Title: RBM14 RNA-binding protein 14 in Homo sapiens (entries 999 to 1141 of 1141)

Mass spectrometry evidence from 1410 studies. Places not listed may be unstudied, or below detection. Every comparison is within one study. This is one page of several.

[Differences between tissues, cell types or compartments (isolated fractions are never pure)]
  small membrane-bound remnants vs cell lysate [human SW480 colorectal cancer cells]: 4.6× lower (n=3)
  small membrane-bound remnants vs cell lysate [human SW620 colorectal cancer cells]: quantified only in SW620 lysate (n=3)

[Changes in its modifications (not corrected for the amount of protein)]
  K135 acetylation (Q96PK6): HDAC3 knockout with catalytically inactive HDAC3 vs wild type [human HAP1 cells]: 1.4× higher (n=3)
  K149 acetylation (Q96PK6): HDAC3 knockout with catalytically inactive HDAC3 vs wild type [human HAP1 cells]: 1.7× higher (n=3)
  K164 acetylation (Q96PK6): HDAC3 knockout with catalytically inactive HDAC3 vs wild type [human HAP1 cells]: 1.6× higher (n=3)
  S161 phosphorylation (Q96PK6): 30 min anti-IgM stimulation vs unstimulated, both with DMSO solvent [human BL-2 Burkitt lymphoma cells]: 1.6× higher (n=2)
  S161 phosphorylation (Q96PK6): vvDD-IL2 vaccinia virus infection vs mock [human PANC-1 pancreatic carcinoma cells]: 2× higher (n=4)
  S161 phosphorylation (Q96PK6): LB-100 (4 µM, 12 h) vs untreated [human SW-480 colorectal adenocarcinoma cells]: 3× higher (n=4)
  S215 phosphorylation (Q96PK6): MRTX1257 (24 h) vs DMSO [human MIA PaCa-2 pancreatic cancer cells]: 2.6× higher (n=4)
  S220 phosphorylation (Q96PK6): hypoxia and glucose deprivation vs normoxia and glucose-replete [human 5637 bladder cancer cells]: 1.9× higher (n=3)
  S220 phosphorylation (Q96PK6): MRTX1257 (24 h) vs DMSO [human MIA PaCa-2 pancreatic cancer cells]: 1.5× higher (n=4)
  S220 phosphorylation (Q96PK6): z-VAD-FMK added to carfilzomib vs carfilzomib alone [human MM.1S multiple myeloma cells]: 3.2× lower (n=3)
  S242 phosphorylation (Q96PK6): vvDD-IL2 vaccinia virus infection vs mock [human PANC-1 pancreatic carcinoma cells]: 1.4× higher (n=4)
  S244 phosphorylation (Q96PK6): vvDD-IL2 vaccinia virus infection vs mock [human PANC-1 pancreatic carcinoma cells]: 3.5× higher (n=4)
  S244 phosphorylation (Q96PK6): USP7 inhibitor (2 h) vs untreated [human retinal pigment epithelial cells]: 1.3× higher (n=3)
  S244 phosphorylation (Q96PK6): USP7 inhibitor (4 h) vs untreated [human retinal pigment epithelial cells]: 1.4× higher (n=2)
  S244 phosphorylation (Q96PK6): okadaic acid vs untreated [human retinal pigment epithelial cells]: 1.7× higher (n=3)
  S254 phosphorylation (Q96PK6): vvDD-IL2 vaccinia virus infection vs mock [human PANC-1 pancreatic carcinoma cells]: 1.6× higher (n=4)
  S256 phosphorylation (Q96PK6): 10% serum (10 min) vs untreated [human DLD-1 cells]: 4.7× higher (n=4)
  S256 phosphorylation (Q96PK6): 10% serum (10 min) vs untreated [human HaCaT cells]: 48× higher (n=4)
  S256 phosphorylation (Q96PK6): Salmonella infection (30 min) vs uninfected [human HCT116 cells]: 3.1× higher (n=3)
  S256 phosphorylation (Q96PK6): Salmonella infection for 2 h vs 30 min [human HCT116 cells]: 2.1× lower (n=3)
  S256 phosphorylation (Q96PK6): overnight delay vs direct processing, both snap-frozen [mononuclear cells from acute myeloid leukemia patient blood, snap-frozen]: 2.4× higher (n=2)
  S256 phosphorylation (Q96PK6): 10% serum (10 min) vs untreated [human ML-1 cells]: 4.5× higher (n=4)
  S256 phosphorylation (Q96PK6): vvDD-IL2 vaccinia virus infection vs mock [human PANC-1 pancreatic carcinoma cells]: 2.2× higher (n=4)
  S256 phosphorylation (Q96PK6): USP7 inhibitor (2 h) vs untreated [human retinal pigment epithelial cells]: 3× higher (n=3)
  S256 phosphorylation (Q96PK6): USP7 inhibitor (4 h) vs untreated [human retinal pigment epithelial cells]: 4.2× higher (n=2)
  S256 phosphorylation (Q96PK6): okadaic acid vs untreated [human retinal pigment epithelial cells]: 5.7× higher (n=3)
  S256 phosphorylation (Q96PK6): DYRK1A(WT)-SFB overexpression vs parental [human RPE-1 retinal pigment epithelial cells]: 1.6× lower (n=4)
  S256 phosphorylation (Q96PK6): kinase-dead DYRK1A(K188R)-SFB vs wild-type DYRK1A-SFB overexpression [human RPE-1 retinal pigment epithelial cells]: 1.6× higher (n=4)
  S272 phosphorylation (Q96PK6): vvDD-IL2 vaccinia virus infection vs mock [human PANC-1 pancreatic carcinoma cells]: 2.8× higher (n=4)
  S272 phosphorylation (Q96PK6): copanlisib (24 h) vs vehicle control (24 h) [human pancreatic ductal adenocarcinoma cells]: 1.8× higher (n=3)
  S272 phosphorylation (Q96PK6): copanlisib plus subasumstat (24 h) vs vehicle control (24 h) [human pancreatic ductal adenocarcinoma cells]: 2.1× higher (n=3)
  S278 phosphorylation (Q96PK6): USP7 inhibitor (4 h) vs untreated [human retinal pigment epithelial cells]: 1.5× higher (n=2)
  S278 phosphorylation (Q96PK6): okadaic acid vs untreated [human retinal pigment epithelial cells]: 2.1× higher (n=3)
  S278 phosphorylation (Q96PK6): DYRK1A(WT)-SFB overexpression vs parental [human RPE-1 retinal pigment epithelial cells]: 1.6× lower (n=4)
  S280 phosphorylation (Q96PK6): 10% serum (10 min) vs untreated [human cardiac myocytes (HCM) in culture]: 7.3× higher (n=4)
  S280 phosphorylation (Q96PK6): 10% serum (10 min) vs untreated [human DLD-1 cells]: 15× higher (n=4)
  S280 phosphorylation (Q96PK6): 10% serum (10 min) vs untreated [human HaCaT cells]: 31× higher (n=4)
  S280 phosphorylation (Q96PK6): 10% serum (10 min) vs untreated [human ML-1 cells]: 1.9× higher (n=4)
  S280 phosphorylation (Q96PK6): vvDD-IL2 vaccinia virus infection vs mock [human PANC-1 pancreatic carcinoma cells]: 2× higher (n=4)
  S280 phosphorylation (Q96PK6): USP7 inhibitor (2 h) vs untreated [human retinal pigment epithelial cells]: 1.4× higher (n=3)
  S280 phosphorylation (Q96PK6): USP7 inhibitor (4 h) vs untreated [human retinal pigment epithelial cells]: 1.6× higher (n=2)
  S280 phosphorylation (Q96PK6): okadaic acid vs untreated [human retinal pigment epithelial cells]: 2.4× higher (n=3)
  S520 phosphorylation (Q96PK6): 10% serum (10 min) vs untreated [human HaCaT cells]: 1.9× lower (n=4)
  S520 phosphorylation (Q96PK6): glucagon vs vehicle [human hepatocellular carcinoma cells, phosphopeptide-enriched]: 4.2× lower (n=4)
  S520 phosphorylation (Q96PK6): overnight delay vs direct processing, both snap-frozen [mononuclear cells from acute myeloid leukemia patient blood, snap-frozen]: 5.8× higher (n=2)
  S520 phosphorylation (Q96PK6): 10% serum (10 min) vs untreated [human MIA PaCa-2 cells]: 1.6× lower (n=4)
  S520 phosphorylation (Q96PK6): 10% serum (10 min) vs untreated [human ML-1 cells]: 1.6× lower (n=4)
  S521 phosphorylation (Q96PK6): overnight delay vs direct processing, both snap-frozen [mononuclear cells from acute myeloid leukemia patient blood, snap-frozen]: quantified only in overnight, snap-frozen (n=2)
  S521 phosphorylation (Q96PK6): okadaic acid vs untreated [human retinal pigment epithelial cells]: 2.6× higher (n=3)
  S523 phosphorylation (Q96PK6): overnight delay vs direct processing, both snap-frozen [mononuclear cells from acute myeloid leukemia patient blood, snap-frozen]: quantified only in overnight, snap-frozen (n=2)
  S562 phosphorylation (Q96PK6): overnight delay vs direct processing, both snap-frozen [mononuclear cells from acute myeloid leukemia patient blood, snap-frozen]: quantified only in overnight, snap-frozen (n=2)
  S562 phosphorylation (Q96PK6): vvDD-IL2 vaccinia virus infection vs mock [human PANC-1 pancreatic carcinoma cells]: 1.8× higher (n=4)
  S582 phosphorylation (Q96PK6): 30 min anti-IgM stimulation vs unstimulated, both with DMSO solvent [human BL-2 Burkitt lymphoma cells]: 1.5× lower (n=2)
  S582 phosphorylation (Q96PK6): advanced heart failure vs non-failing control [left ventricle myocardium of adult humans]: quantified only in Heart failure (n=8)
  S582 phosphorylation (Q96PK6): cardiac progenitor cell EVs (30 min) vs PBS [human HMEC-1 microvascular endothelial cells]: 1.7× higher (n=3)
  S582 phosphorylation (Q96PK6): z-VAD-FMK added to carfilzomib vs carfilzomib alone [human MM.1S multiple myeloma cells]: 1.6× lower (n=3)
  S582 phosphorylation (Q96PK6): okadaic acid vs untreated [human retinal pigment epithelial cells]: 1.3× lower (n=3)
  S582 phosphorylation (Q96PK6): kinase-dead DYRK1A(K188R)-SFB vs wild-type DYRK1A-SFB overexpression [human RPE-1 retinal pigment epithelial cells]: 1.5× lower (n=4)
  S582 phosphorylation (Q96PK6): SCF (8 min) vs untreated [human skin-derived mast cells cultured from skin]: 1.6× lower (n=3)
  S582 phosphorylation (Q96PK6): SCF (8 min) vs untreated [human skin-derived mast cells cultured from foreskin tissue]: 1.6× lower (n=3)
  S612 phosphorylation (Q96PK6): vvDD-IL2 vaccinia virus infection vs mock [human PANC-1 pancreatic carcinoma cells]: 1.8× higher (n=4)
  S618 phosphorylation (Q96PK6): hypoxia and glucose deprivation vs normoxia and glucose-replete [human 5637 bladder cancer cells]: 2.4× higher (n=3)
  S618 phosphorylation (Q96PK6): 10% serum (10 min) vs untreated [human cardiac myocytes (HCM) in culture]: 2.8× higher (n=4)
  S618 phosphorylation (Q96PK6): 10% serum (10 min) vs untreated [human DLD-1 cells]: 1.9× higher (n=4)
  S618 phosphorylation (Q96PK6): 10% serum (10 min) vs untreated [human HaCaT cells]: 1.9× higher (n=4)
  S618 phosphorylation (Q96PK6): Salmonella infection (30 min) vs uninfected [human HCT116 cells]: 2× higher (n=3)
  S618 phosphorylation (Q96PK6): Salmonella infection for 2 h vs 30 min [human HCT116 cells]: 1.7× lower (n=3)
  S618 phosphorylation (Q96PK6): advanced heart failure vs non-failing control [left ventricle myocardium of adult humans]: 2.3× lower (n=8)
  S618 phosphorylation (Q96PK6): glucagon vs vehicle [human hepatocellular carcinoma cells, phosphopeptide-enriched]: 11× higher (n=4)
  S618 phosphorylation (Q96PK6): activation for 15 min vs unstimulated [human Jurkat T cells]: 1.6× higher (n=3)
  S618 phosphorylation (Q96PK6): FGF4 (1 h) vs untreated [human MCF-7 breast cancer cells]: 3.1× higher (n=3)
  S618 phosphorylation (Q96PK6): 10% serum (10 min) vs untreated [human MIA PaCa-2 cells]: 2.3× higher (n=4)
  S618 phosphorylation (Q96PK6): cisplatin for 24 h vs untreated, V5 control cells [human OVCAR5 ovarian cancer cells]: 2.3× lower (n=4)
  S618 phosphorylation (Q96PK6): cisplatin for 24 h vs untreated, V5-CT45 cells [human OVCAR5 ovarian cancer cells]: 2.8× lower (n=4)
  S618 phosphorylation (Q96PK6): vvDD-IL2 vaccinia virus infection vs mock [human PANC-1 pancreatic carcinoma cells]: 1.5× higher (n=4)
  S618 phosphorylation (Q96PK6): USP7 inhibitor (2 h) vs untreated [human retinal pigment epithelial cells]: 1.5× higher (n=3)
  S618 phosphorylation (Q96PK6): USP7 inhibitor (4 h) vs untreated [human retinal pigment epithelial cells]: 1.8× higher (n=2)
  S618 phosphorylation (Q96PK6): okadaic acid vs untreated [human retinal pigment epithelial cells]: 2.1× higher (n=3)
  S618 phosphorylation (Q96PK6): SCF (30 min) vs untreated [human skin-derived mast cells cultured from skin]: 2× higher (n=3)
  S618 phosphorylation (Q96PK6): SCF (30 min) vs untreated [human skin-derived mast cells cultured from foreskin tissue]: 2× higher (n=3)
  S618 phosphorylation (Q96PK6): additional 10% serum (10 min) vs untreated [human SU-DHL-4 cells]: 2× higher (n=4)
  S618 phosphorylation (Q96PK6): LB-100 (4 µM, 12 h) vs untreated [human SW-480 colorectal adenocarcinoma cells]: 2.1× higher (n=4)
  S620 phosphorylation (Q96PK6): 10% serum (10 min) vs untreated [human cardiac myocytes (HCM) in culture]: 2.7× higher (n=4)
  S620 phosphorylation (Q96PK6): 10% serum (10 min) vs untreated [human DLD-1 cells]: 2.7× higher (n=4)
  S620 phosphorylation (Q96PK6): 10% serum (10 min) vs untreated [human HaCaT cells]: 11× higher (n=4)
  S620 phosphorylation (Q96PK6): activation for 15 min vs unstimulated [human Jurkat T cells]: 1.9× lower (n=3)
  S620 phosphorylation (Q96PK6): activation for 6 h vs unstimulated [human Jurkat T cells]: 2.9× lower (n=3)
  S620 phosphorylation (Q96PK6): activation for 18 h vs unstimulated [human Jurkat T cells]: 1.5× higher (n=3)
  S620 phosphorylation (Q96PK6): overnight delay vs direct processing, both snap-frozen [mononuclear cells from acute myeloid leukemia patient blood, snap-frozen]: quantified only in overnight, snap-frozen (n=2)
  S620 phosphorylation (Q96PK6): cisplatin for 24 h vs untreated, V5 control cells [human OVCAR5 ovarian cancer cells]: 3.1× lower (n=4)
  S620 phosphorylation (Q96PK6): cisplatin for 24 h vs untreated, V5-CT45 cells [human OVCAR5 ovarian cancer cells]: 2.4× lower (n=4)
  S620 phosphorylation (Q96PK6): vvDD-IL2 vaccinia virus infection vs mock [human PANC-1 pancreatic carcinoma cells]: 1.7× higher (n=4)
  S620 phosphorylation (Q96PK6): USP7 inhibitor (2 h) vs untreated [human retinal pigment epithelial cells]: 2.6× lower (n=3)
  S620 phosphorylation (Q96PK6): USP7 inhibitor (4 h) vs untreated [human retinal pigment epithelial cells]: 2.8× lower (n=2)
  S620 phosphorylation (Q96PK6): okadaic acid vs untreated [human retinal pigment epithelial cells]: 1.6× lower (n=3)
  S620 phosphorylation (Q96PK6): DYRK1A(WT)-SFB overexpression vs parental [human RPE-1 retinal pigment epithelial cells]: 1.4× higher (n=4)
  S623 phosphorylation (Q96PK6): 10% serum (10 min) vs untreated [human HaCaT cells]: 2.9× higher (n=4)
  S623 phosphorylation (Q96PK6): activation for 6 h vs unstimulated [human Jurkat T cells]: 1.7× lower (n=3)
  S623 phosphorylation (Q96PK6): cisplatin for 24 h vs untreated, V5 control cells [human OVCAR5 ovarian cancer cells]: 5.7× lower (n=4)
  S623 phosphorylation (Q96PK6): cisplatin for 24 h vs untreated, V5-CT45 cells [human OVCAR5 ovarian cancer cells]: 2.5× lower (n=4)
  S623 phosphorylation (Q96PK6): vvDD-IL2 vaccinia virus infection vs mock [human PANC-1 pancreatic carcinoma cells]: 1.8× higher (n=4)
  S623 phosphorylation (Q96PK6): USP7 inhibitor (4 h) vs untreated [human retinal pigment epithelial cells]: 1.9× higher (n=2)
  S623 phosphorylation (Q96PK6): okadaic acid vs untreated [human retinal pigment epithelial cells]: 1.4× higher (n=3)
  S623 phosphorylation (Q96PK6): kinase-dead DYRK1A(K188R)-SFB vs wild-type DYRK1A-SFB overexpression [human RPE-1 retinal pigment epithelial cells]: 1.6× higher (n=4)
  S627 phosphorylation (Q96PK6): vvDD-IL2 vaccinia virus infection vs mock [human PANC-1 pancreatic carcinoma cells]: 1.7× higher (n=4)
  S627 phosphorylation (Q96PK6): USP7 inhibitor (4 h) vs untreated [human retinal pigment epithelial cells]: 1.8× higher (n=2)
  S627 phosphorylation (Q96PK6): lipid-tethered Siglec-9 glycopolypeptide vs vehicle, both with LPS for 5 min [CMAS knockout THP-1 macrophages stimulated with LPS]: 1.3× lower (n=3)
  S631 phosphorylation (Q96PK6): vvDD-IL2 vaccinia virus infection vs mock [human PANC-1 pancreatic carcinoma cells]: 1.4× higher (n=4)
  S649 phosphorylation (Q96PK6): 10% serum (10 min) vs untreated [human BT-474 cells]: 2.8× lower (n=4)
  S649 phosphorylation (Q96PK6): 10% serum (10 min) vs untreated [human HaCaT cells]: 11× lower (n=4)
  S649 phosphorylation (Q96PK6): 10% serum (10 min) vs untreated [human MIA PaCa-2 cells]: 3× lower (n=4)
  S649 phosphorylation (Q96PK6): 18 nM carfilzomib (24 h) vs DMSO [human MM.1S multiple myeloma cells]: 8× higher (n=3)
  S649 phosphorylation (Q96PK6): vvDD-IL2 vaccinia virus infection vs mock [human PANC-1 pancreatic carcinoma cells]: 1.3× higher (n=4)
  S649 phosphorylation (Q96PK6): LB-100 (4 µM, 12 h) vs untreated [human SW-480 colorectal adenocarcinoma cells]: 3.7× higher (n=4)
  S651 phosphorylation (Q96PK6): vvDD-IL2 vaccinia virus infection vs mock [human PANC-1 pancreatic carcinoma cells]: 1.9× higher (n=4)
  S663 phosphorylation (Q96PK6): vvDD-IL2 vaccinia virus infection vs mock [human PANC-1 pancreatic carcinoma cells]: 2.6× higher (n=4)
  T206 phosphorylation (Q96PK6): cisplatin for 24 h vs untreated, V5 control cells [human OVCAR5 ovarian cancer cells]: 2.1× lower (n=4)
  T206 phosphorylation (Q96PK6): cisplatin for 24 h vs untreated, V5-CT45 cells [human OVCAR5 ovarian cancer cells]: 2.7× lower (n=4)
  T206 phosphorylation (Q96PK6): okadaic acid vs untreated [human retinal pigment epithelial cells]: 1.3× lower (n=3)
  T206 phosphorylation (Q96PK6): DYRK1B-SFB overexpression (doxycycline, 36 h) vs DYRK1B control line [human RPE1 epithelial cells]: 1.3× higher (n=2)
  T206 phosphorylation (Q96PK6): DYRK1A(WT)-SFB overexpression vs parental [human RPE-1 retinal pigment epithelial cells]: 1.5× higher (n=4)
  T206 phosphorylation (Q96PK6): kinase-dead DYRK1A(K188R)-SFB vs wild-type DYRK1A-SFB overexpression [human RPE-1 retinal pigment epithelial cells]: 1.6× lower (n=4)
  T206 phosphorylation (Q96PK6): 2 µM rosiglitazone vs solvent control [differentiated human SGBS adipocytes at day 12]: 2.8× higher (n=4)
  T206 phosphorylation (Q96PK6): differentiated adipocytes (solvent) vs preadipocytes [differentiated human SGBS adipocytes at day 12 vs human SGBS preadipocytes]: 3.3× lower (n=4)
  T231 phosphorylation (Q96PK6): 10% serum (10 min) vs untreated [human cardiac myocytes (HCM) in culture]: 8.7× higher (n=4)
  T231 phosphorylation (Q96PK6): 10% serum (10 min) vs untreated [human DLD-1 cells]: 5.4× higher (n=4)
  T231 phosphorylation (Q96PK6): 10% serum (10 min) vs untreated [human ML-1 cells]: 74× higher (n=4)
  T572 phosphorylation (Q96PK6): MRTX1257 (24 h) vs DMSO [human NCI-H358 lung cancer cells]: 1.3× higher (n=4)
  T572 phosphorylation (Q96PK6): DYRK1B-SFB overexpression (doxycycline, 36 h) vs DYRK1B control line [human RPE1 epithelial cells]: 1.5× higher (n=2)
  T572 phosphorylation (Q96PK6): 2 µM rosiglitazone vs solvent control [differentiated human SGBS adipocytes at day 12]: 3× higher (n=4)
  T579 phosphorylation (Q96PK6): okadaic acid vs untreated [human retinal pigment epithelial cells]: 1.4× lower (n=3)
  T629 phosphorylation (Q96PK6): vvDD-IL2 vaccinia virus infection vs mock [human PANC-1 pancreatic carcinoma cells]: 1.3× higher (n=4)
  Y114 tyrosine phosphorylation (Q96PK6): CSK inhibitor (120 min) vs DMSO [human DOHH2 B-cell lymphoma cells]: 1.8× higher (n=3)
  Y114 tyrosine phosphorylation (Q96PK6): CSK inhibitor (15 min) vs DMSO [human HBL1 B-cell lymphoma cells]: 1.6× higher (n=3)
  Y114 tyrosine phosphorylation (Q96PK6): CSK inhibitor (120 min) vs DMSO [human HBL1 B-cell lymphoma cells]: 1.9× higher (n=3)
  Y114 tyrosine phosphorylation (Q96PK6): CSK inhibitor (120 min) vs DMSO [human TMD8 B-cell lymphoma cells]: 1.6× lower (n=3)
  Y237 phosphorylation (Q96PK6): 10% serum (10 min) vs untreated [human HaCaT cells]: 3.1× higher (n=4)
  Y237 phosphorylation (Q96PK6): 10% serum (10 min) vs untreated [human ML-1 cells]: 11× lower (n=4)
  Y261 phosphorylation (Q96PK6): 10% serum (10 min) vs untreated [human DLD-1 cells]: 8.4× lower (n=4)
  Y558 phosphorylation (Q96PK6): 10% serum (10 min) vs untreated [human DLD-1 cells]: 14× higher (n=4)
  Y645 phosphorylation (Q96PK6): 30 min anti-IgM stimulation vs unstimulated, both with DMSO solvent [human BL-2 Burkitt lymphoma cells]: 1.5× higher (n=2)